**Triacylglycerol species in day-6 adult Caenorhabditis elegans after tif-IA RNAi**

Whole C. elegans fed bacteria producing double-stranded RNA against tif-IA or a control sequence for two generations were collected on day 6 of adulthood, in middle age. Knocking down tif-IA, which encodes the initiation factor required for RNA polymerase I to transcribe pre-rRNA, dampens ribosome biogenesis and was reported to extend lifespan. Triacylglycerol species were analysed by targeted LC-MS/MS.

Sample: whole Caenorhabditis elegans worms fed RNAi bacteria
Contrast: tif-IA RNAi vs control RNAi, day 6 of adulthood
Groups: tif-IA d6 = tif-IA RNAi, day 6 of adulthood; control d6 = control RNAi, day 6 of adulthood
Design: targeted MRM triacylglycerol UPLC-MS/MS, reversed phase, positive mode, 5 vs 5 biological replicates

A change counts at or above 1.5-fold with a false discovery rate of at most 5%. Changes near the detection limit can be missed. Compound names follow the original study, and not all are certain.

Of 45 compounds compared, 2 were higher and 4 lower in “tif-IA d6” than in “control d6”.

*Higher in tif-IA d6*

| compound | factor | consistent replicates |
| --- | --- | --- |
| TG 16:0_16:1_18:2 | 1.6x | 5/5 |
| TG 16:1_18:0_18:2 | 1.6x | 5/5 |

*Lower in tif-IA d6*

| metabolite | factor | consistent replicates |
| --- | --- | --- |
| TG 18:0_18:0_20:5 | 2.7x | 5/5 |
| TG 16:0_18:0_20:4 | 2.5x | 5/5 |
| TG 18:0_18:0_18:1 | 2x | 5/5 |
| TG 16:0_18:0_20:3 | 1.6x | 5/5 |

The two species that rise both combine palmitoleic and linoleic acids, whereas the decreases fall on stearate-rich species, several of which also carry eicosatrienoic, arachidonic or eicosapentaenoic acid. Knockdown of ncl-1, which boosts pre-rRNA synthesis, tends to move the same species the other way.